CCR4-NOT transcription complex subunit 3 (CNOT3), Sus scrofa [A0A287AE28]

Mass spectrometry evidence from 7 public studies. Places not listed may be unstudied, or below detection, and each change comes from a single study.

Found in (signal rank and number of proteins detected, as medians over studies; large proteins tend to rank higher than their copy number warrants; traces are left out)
stomach fundus	#1100 of 2400 (1 study)
pancreatic ductal organoids	#2500 of 8300 (1 study)
pancreas	#2900 of 6500 (2 studies, 2500 to 3400)
liver	#2900 of 5600 (1 study)
lung	#3300 of 6100 (1 study)
left ventricle	#3400 of 5000 (1 study)
right ventricle	#3500 of 5000 (1 study)